== FARSA, Phenylalanine--tRNA ligase alpha subunit, Equus caballus ==

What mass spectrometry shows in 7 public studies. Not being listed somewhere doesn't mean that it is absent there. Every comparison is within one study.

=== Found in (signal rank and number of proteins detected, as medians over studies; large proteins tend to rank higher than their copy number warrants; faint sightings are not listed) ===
  left ventricle; #610 of 3600 (2 studies, 430 to 790)
  right atrium; #720 of 3900 (2 studies, 480 to 960)
  left atrium; #710 of 3100 (3 studies, 480 to 1100)
  right ventricle; #950 of 4600 (1 study)
  myofibroblasts; #830 of 3200 (1 study)
  articular cartilage; #1500 of 3000 (1 study)
  endometrium; #1400 of 2000 (1 study)
  common digital extensor tendon; #2100 of 3800 (1 study)
  superficial digital flexor tendon; #2400 of 4600 (1 study)
  deep digital flexor tendon; #2300 of 3900 (1 study)